ATP-dependent zinc metalloprotease FTSH 5 chloroplastic (ZEAMMB73_Zm00001d036371) in Zea mays

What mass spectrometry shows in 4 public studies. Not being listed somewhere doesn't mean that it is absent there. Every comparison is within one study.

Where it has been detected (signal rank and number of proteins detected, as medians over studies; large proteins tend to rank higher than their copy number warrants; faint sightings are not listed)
- leaf [#420 of 1500 (3 studies, 120 to 420)]

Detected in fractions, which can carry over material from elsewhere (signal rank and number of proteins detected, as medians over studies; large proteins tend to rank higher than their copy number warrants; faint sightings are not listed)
- leaf, depleted of abundant proteins [#260 of 2100 (1 study)]

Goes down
- PEG osmotic stress vs control in tolerant line — leaves of popcorn maize seedlings of the osmotic-tolerant inbred line 1824-2 — 4.3-fold (n=3)
- PEG osmotic stress vs control in sensitive line — leaves of popcorn maize seedlings of the osmotic-sensitive inbred line 1877-3 — 17-fold (n=3)